## Pseudomonas aeruginosa Ribonuclease 3 (rnc)

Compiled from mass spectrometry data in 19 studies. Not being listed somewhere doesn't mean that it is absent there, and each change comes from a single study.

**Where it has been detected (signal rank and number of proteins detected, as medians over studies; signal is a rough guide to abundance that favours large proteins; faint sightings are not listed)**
cultured cells (Pseudomonas aeruginosa with Pseudomonas phage WCHPA-P1)	rank 360 of 3400 (1 study)
cultured cells (Pseudomonas aeruginosa with Pseudomonas phage phiKZ)	rank 760 of 3000 (2 studies, 750 to 780)
cultured cells	rank 1200 of 2800 (15 studies, middle half 810 to 1400)
intracellular in epithelial cells (Pseudomonas aeruginosa with Homo sapiens)	rank 1800 of 4200 (1 study)

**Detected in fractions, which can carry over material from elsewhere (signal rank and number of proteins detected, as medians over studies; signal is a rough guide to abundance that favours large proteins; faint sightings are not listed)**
cultured cells, extracellular vesicles	rank 440 of 1800 (1 study)

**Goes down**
Pseudomonas aeruginosa PA14 liquid cultures | 10 h vs 1 h of growth | 1.8x (n=4)